Title: Exported protein (BP0184), Bordetella pertussis [Q7W0F3]

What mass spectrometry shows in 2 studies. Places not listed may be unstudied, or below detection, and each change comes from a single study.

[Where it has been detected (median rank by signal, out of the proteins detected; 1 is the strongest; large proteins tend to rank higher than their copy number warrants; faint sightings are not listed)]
cultured cells [rank 1400 of 2300 (1 study)]

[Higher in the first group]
Bordetella pertussis Tohama I cultured in Steiner-Scholte medium; hfq deletion vs wild type, both in iron-replete medium: quantified only in hfq mutant iron-replete (n=4)
Bordetella pertussis Tohama I cultured in Steiner-Scholte medium; iron-depleted vs iron-replete medium, hfq mutant: 4.1-fold (n=4)